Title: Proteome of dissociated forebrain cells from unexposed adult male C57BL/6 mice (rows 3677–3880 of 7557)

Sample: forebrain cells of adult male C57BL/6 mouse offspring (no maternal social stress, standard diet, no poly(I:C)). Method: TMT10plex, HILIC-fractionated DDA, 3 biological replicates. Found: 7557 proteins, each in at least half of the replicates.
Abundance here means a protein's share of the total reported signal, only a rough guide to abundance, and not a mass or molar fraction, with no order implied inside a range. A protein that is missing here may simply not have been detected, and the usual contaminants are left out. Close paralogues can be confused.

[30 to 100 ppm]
Abca1 (Phospholipid-transporting ATPase ABCA1) [P41233]
Abcb9 (ABC-type oligopeptide transporter ABCB9) [Q9JJ59]
Abi2 (Abl interactor 2) [P62484]
Abraxas2 (BRISC complex subunit Abraxas 2) [Q3TCJ1]
Acsl5 (Long-chain-fatty-acid--CoA ligase 5) [Q8JZR0]
Adam22 (Disintegrin and metalloproteinase domain-containing protein 22) [Q9R1V6]
Agap2 (Arf-GAP with GTPase, ANK repeat and PH domain-containing protein 2) [Q3UHD9]
Akt2 (RAC-beta serine/threonine-protein kinase) [Q60823]
Aldh1l2 (Mitochondrial 10-formyltetrahydrofolate dehydrogenase) [Q8K009]
Als2 (Alsin) [Q920R0]
Ano1 (Anoctamin) [A0A0A0MQF2]
Ap1s1 (AP-1 complex subunit sigma-1A) [P61967]
Ap3s1 (AP-3 complex subunit sigma-1) [Q9DCR2]
Apod (Apolipoprotein D) [P51910]
Araf (Serine/threonine-protein kinase A-Raf) [P04627]
Arhgef11 (Rho guanine nucleotide exchange factor 11) [Q68FM7]
Arhgef18 (Rho guanine nucleotide exchange factor 18) [Q6P9R4]
Arxes2/Arxes1 (Adipocyte-related X-chromosome expressed sequence 2) [C0HK80]
Ascc3 (Activating signal cointegrator 1 complex subunit 3) [E9PZJ8]
Atg3 (Ubiquitin-like-conjugating enzyme ATG3) [Q9CPX6]
Atpaf1 (ATP synthase mitochondrial F1 complex assembly factor 1) [Q811I0]
Baiap3 (BAI1-associated protein 3) [Q80TT2]
Bnip1 (Vesicle transport protein SEC20) [Q6QD59]
Bola1 (BolA-like protein 1) [Q9D8S9]
Brd2 (Bromodomain-containing protein 2) [Q7JJ13]
Brpf1 (Peregrin) [B2RRD7]
Brsk2 (Serine/threonine-protein kinase BRSK2) [Q69Z98]
C1qb (Complement C1q subcomponent subunit B) [P14106]
Ca5b (Carbonic anhydrase 5B, mitochondrial) [Q9QZA0]
Cadm4 (Cell adhesion molecule 4) [Q8R464]
Camlg (Guided entry of tail-anchored proteins factor CAMLG) [P49070]
Cbfb (Core-binding factor subunit beta) [Q08024]
Cd200 (OX-2 membrane glycoprotein) [O54901]
Cdc37l1 (Hsp90 co-chaperone Cdc37-like 1) [Q9CZP7]
Champ1 (Chromosome alignment-maintaining phosphoprotein 1) [Q8K327]
Chst2 (Carbohydrate sulfotransferase 2) [Q80WV3]
Clcn7 (H(+)/Cl(-) exchange transporter 7) [O70496]
Clec2l (C-type lectin domain family 2 member L) [P0C7M9]
Clgn (Calmegin) [P52194]
Clstn1 (Calsyntenin-1) [Q9EPL2]
Cnot9 (CCR4-NOT transcription complex subunit 9) [Q9JKY0]
Cog6 (Conserved oligomeric Golgi complex subunit 6) [Q8R3I3]
Cttnbp2nl (CTTNBP2 N-terminal-like protein) [Q99LJ0]
Cxadr (Coxsackievirus and adenovirus receptor homolog) [P97792]
D3Ertd751e (UPF0462 protein C4orf33 homolog) [Q8BGN2]
Ddx39a (ATP-dependent RNA helicase DDX39A) [Q8VDW0]
Dennd5a (DENN domain-containing protein 5A) [Q6PAL8]
Dmtn (Dematin) [Q9WV69]
Dnai2 (Dynein axonemal intermediate chain 2) [A2AC93]
Dpf2 (Zinc finger protein ubi-d4) [Q61103]
Dpy19l1 (Protein C-mannosyl-transferase DPY19L1) [A6X919]
Dyrk1a (Dual specificity tyrosine-phosphorylation-regulated kinase 1A) [Q61214]
Eif6 (Eukaryotic translation initiation factor 6) [O55135]
Elavl3 (ELAV-like protein 3) [Q60900]
Elmod2 (ELMO domain-containing protein 2) [Q8BGF6]
Elp2 (Elongator complex protein 2) [Q91WG4]
Eno3 (Beta-enolase) [P21550]
Enpp1 (Ectonucleotide pyrophosphatase/phosphodiesterase family member 1) [P06802]
Exosc7 (Exosome complex exonuclease RRP42) [Q9D0M0]
Exosc9 (Exosome complex component RRP45) [Q9JHI7]
Faah (Fatty-acid amide hydrolase 1) [O08914]
Fam50a (Protein FAM50A) [Q9WV03]
Fam91a1 (Protein FAM91A1) [Q3UVG3]
Fbxo22 (F-box only protein 22) [Q78JE5]
Fcgr2 (Low affinity immunoglobulin gamma Fc region receptor II) [P08101]
Ferry3 (FERRY endosomal RAB5 effector complex subunit 3) [Q91YN0]
Fxyd1 (Phospholemman) [Q9Z239]
Gas7 (Growth arrest-specific protein 7) [Q60780]
Gfus (GDP-L-fucose synthase) [P23591]
Gimap8 (GTPase IMAP family member 8) [Q75N62]
Gla (Alpha-galactosidase A) [P51569]
Golph3l (Golgi phosphoprotein 3-like) [Q8R088]
Gpatch8 (G patch domain-containing protein 8) [A2A6A1]
Gprasp1 (G-protein coupled receptor-associated sorting protein 1) [Q5U4C1]
Gpsm1 (G-protein-signaling modulator 1) [Q6IR34]
Gramd4 (GRAM domain-containing protein 4) [Q8CB44]
Gtf2e1 (General transcription factor IIE subunit 1) [Q9D0D5]
H2-K1 (H-2 class I histocompatibility antigen, K-B alpha chain) [P01901]
Hccs (Holocytochrome c-type synthase) [P53702]
Icam1 (Intercellular adhesion molecule 1) [P13597]
Ints4 (Integrator complex subunit 4) [Q8CIM8]
Ipo11 (Importin-11) [Q8K2V6]
Itfg1 (T-cell immunomodulatory protein) [Q99KW9]
Itm2b (Integral membrane protein 2B) [O89051]
Jak1 (Tyrosine-protein kinase JAK1) [P52332]
Klc4 (Kinesin light chain 4) [Q9DBS5]
Lamc3 (Laminin subunit gamma-3) [Q9R0B6]
Lgi2 (Leucine-rich repeat LGI family member 2) [Q8K4Z0]
Lin7c (Protein lin-7 homolog C) [O88952]
Lmcd1 (LIM and cysteine-rich domains protein 1) [Q8VEE1]
Lpgat1 (Acyl-CoA:lysophosphatidylglycerol acyltransferase 1) [Q91YX5]
Lrch3 (DISP complex protein LRCH3) [Q8BVU0]
Lsm12 (Protein LSM12) [Q9D0R8]
Magi2 (Membrane-associated guanylate kinase, WW and PDZ domain-containing protein 2) [Q9WVQ1]
Map3k5 (Mitogen-activated protein kinase kinase kinase 5) [O35099]
Mindy2 (Ubiquitin carboxyl-terminal hydrolase MINDY-2) [Q6PDI6]
Mpi (Mannose-6-phosphate isomerase) [Q924M7]
Mrps26 (Small ribosomal subunit protein mS26) [Q80ZS3]
Mrs2 (Magnesium transporter MRS2 homolog, mitochondrial) [Q5NCE8]
Msra (Mitochondrial peptide methionine sulfoxide reductase) [Q9D6Y7]
Mtfr1l (Mitochondrial fission regulator 1-like) [Q9CWE0]
Mtm1 (Myotubularin) [Q9Z2C5]
Mtpap (Poly(A) RNA polymerase, mitochondrial) [Q9D0D3]
Myo9b (Unconventional myosin-IXb) [Q9QY06]
Nck2 (Cytoplasmic protein NCK2) [O55033]
Ncor1 (Nuclear receptor corepressor 1) [Q60974]
Ndufb1 (NADH dehydrogenase [ubiquinone] 1 beta subcomplex subunit 1) [P0DN34]
Ndufb9 (NADH dehydrogenase [ubiquinone] 1 beta subcomplex subunit 9) [Q9CQJ8]
Nelfa (Negative elongation factor A) [Q8BG30]
Nod2 (Nucleotide-binding oligomerization domain-containing protein 2) [Q8K3Z0]
Nop2 (28S rRNA (cytosine-C(5))-methyltransferase) [Q922K7]
Npc2 (NPC intracellular cholesterol transporter 2) [Q9Z0J0]
Nrgn (Neurogranin) [P60761]
Nrxn1 (Neurexin-1) [Q9CS84]
Nt5dc1 (5'-nucleotidase domain-containing protein 1) [Q8C5P5]
Nt5e (5'-nucleotidase) [Q61503]
Nudt11/Nudt10 (Diphosphoinositol polyphosphate phosphohydrolase 3-beta) [P0C028]
Nudt2 (Bis(5'-nucleosyl)-tetraphosphatase [asymmetrical]) [P56380]
Nxn (Nucleoredoxin) [P97346]
Osgep (tRNA N6-adenosine threonylcarbamoyltransferase) [Q8BWU5]
Pak1ip1 (p21-activated protein kinase-interacting protein 1) [Q9DCE5]
Pak3 (Serine/threonine-protein kinase PAK 3) [Q61036]
Pde8a (High affinity cAMP-specific and IBMX-insensitive 3',5'-cyclic phosphodiesterase 8A) [O88502]
Pdk1 ([Pyruvate dehydrogenase (acetyl-transferring)] kinase isozyme 1, mitochondrial) [Q8BFP9]
Pdlim4 (PDZ and LIM domain protein 4) [P70271]
Pelp1 (Proline-, glutamic acid- and leucine-rich protein 1) [Q9DBD5]
Pfdn5 (Prefoldin subunit 5) [Q9WU28]
Pgam5 (Serine/threonine-protein phosphatase PGAM5, mitochondrial) [Q8BX10]
Phactr4 (Phosphatase and actin regulator 4) [Q501J7]
Phkg1 (Phosphorylase b kinase gamma catalytic chain, skeletal muscle/heart isoform) [P07934]
Pigt (GPI-anchor transamidase component PIGT) [Q8BXQ2]
Pld2 (Phospholipase D2) [P97813]
Plekha2 (Pleckstrin homology domain-containing family A member 2) [Q9ERS5]
Ppp1r10 (Serine/threonine-protein phosphatase 1 regulatory subunit 10) [Q80W00]
Ppp6r2 (Serine/threonine-protein phosphatase 6 regulatory subunit 2) [Q8R3Q2]
Prcp (Lysosomal Pro-X carboxypeptidase) [Q7TMR0]
Psd2 (PH and SEC7 domain-containing protein 2) [Q6P1I6]
Rab22a (Ras-related protein Rab-22A) [P35285]
Rab3b (Ras-related protein Rab-3B) [Q9CZT8]
Rabgap1l (Rab GTPase-activating protein 1-like) [A6H6A9]
Rabggtb (Geranylgeranyl transferase type-2 subunit beta) [P53612]
Rabl6 (Rab-like protein 6) [Q5U3K5]
Ranbp9 (Ran-binding protein 9) [P69566]
Rasgrf1 (Ras-specific guanine nucleotide-releasing factor 1) [P27671]
Rbm27 (RNA-binding protein 27) [Q5SFM8]
Rela (Transcription factor p65) [Q04207]
Renbp (N-acylglucosamine 2-epimerase) [P82343]
Reps1 (RalBP1-associated Eps domain-containing protein 1) [O54916]
Rims1 (Regulating synaptic membrane exocytosis protein 1) [Q99NE5]
Ripor1 (Rho family-interacting cell polarization regulator 1) [Q68FE6]
Rmnd1 (Required for meiotic nuclear division protein 1 homolog) [Q8CI78]
Rnf123 (E3 ubiquitin-protein ligase RNF123) [Q5XPI3]
Ropn1l (Ropporin-1-like protein) [Q9EQ00]
Rprd1a (Regulation of nuclear pre-mRNA domain-containing protein 1A) [Q8VDS4]
Rrp1 (Ribosomal RNA processing protein 1 homolog A) [P56183]
S100a16 (Protein S100-A16) [Q9D708]
Sat2 (Thialysine N-epsilon-acetyltransferase) [Q6P8J2]
Scn8a (Sodium channel protein type 8 subunit alpha) [Q9WTU3]
Sdhaf2 (Succinate dehydrogenase assembly factor 2, mitochondrial) [Q8C6I2]
Selenoo (Protein adenylyltransferase SelO, mitochondrial) [Q9DBC0]
Slc25a21 (Mitochondrial 2-oxodicarboxylate carrier) [Q8BZ09]
Slc25a46 (Mitochondrial outer membrane protein SLC25A46) [Q9CQS4]
Slc39a10 (Zinc transporter ZIP10) [Q6P5F6]
Snrk (SNF-related serine/threonine-protein kinase) [Q8VDU5]
Snx17 (Sorting nexin-17) [Q8BVL3]
Sp110 (Sp110 nuclear body protein) [Q8BVK9]
Spa17 (Sperm surface protein Sp17) [Q62252]
Spryd7 (SPRY domain-containing protein 7) [Q3TFQ1]
Sptlc2 (Serine palmitoyltransferase 2) [P97363]
Ssu72 (RNA polymerase II subunit A C-terminal domain phosphatase SSU72) [Q9CY97]
Stat6 (Signal transducer and transcription activator 6) [P52633]
Stau1 (Double-stranded RNA-binding protein Staufen homolog 1) [Q9Z108]
Stxbp2 (Syntaxin-binding protein 2) [Q64324]
Tbc1d15 (TBC1 domain family member 15) [Q9CXF4]
Tcp11l1 (T-complex protein 11-like protein 1) [Q8BTG3]
Terf2ip (Telomeric repeat-binding factor 2-interacting protein 1) [Q91VL8]
Tex10 (Testis-expressed protein 10) [Q3URQ0]
Tex2 (Testis-expressed protein 2) [Q6ZPJ0]
Thtpa (Thiamine-triphosphatase) [Q8JZL3]
Tmem201 (Transmembrane protein 201) [A2A8U2]
Tmem205 (Transmembrane protein 205) [Q91XE8]
Tmem245 (Transmembrane protein 245) [B1AZA5]
Tmlhe (Trimethyllysine dioxygenase, mitochondrial) [Q91ZE0]
Tmod1 (Tropomodulin-1) [P49813]
Toe1 (Target of EGR1 protein 1) [Q9D2E2]
Trim21 (E3 ubiquitin-protein ligase TRIM21) [Q62191]
Triobp (TRIO and F-actin-binding protein) [Q99KW3]
Tut7 (Terminal uridylyltransferase 7) [Q5BLK4]
Uck1 (Uridine-cytidine kinase 1) [P52623]
Vamp1 (Vesicle-associated membrane protein 1) [Q62442]
Vgf (Neurosecretory protein VGF) [Q0VGU4]
Vil1 (Villin-1) [Q62468]
Vps4a (Vacuolar protein sorting-associated protein 4A) [Q8VEJ9]
Wdr75 (WD repeat-containing protein 75) [Q3U821]
Wdr82 (WD repeat-containing protein 82) [Q8BFQ4]
Wrnip1 (ATPase WRNIP1) [Q91XU0]
Wtap (Pre-mRNA-splicing regulator WTAP) [Q9ER69]
Zeb2 (Zinc finger E-box-binding homeobox 2) [Q9R0G7]
Zfp780b (Zinc finger protein 780B) [E9Q2S6]
Zmat2 (Zinc finger matrin-type protein 2) [Q9CPW7]
Zmym4 (Zinc finger MYM-type protein 4) [A2A791]
Zpr1 (Zinc finger protein ZPR1) [Q62384]
Zw10 (Centromere/kinetochore protein zw10 homolog) [O54692]
Zyg11b (Protein zyg-11 homolog B) [Q3UFS0]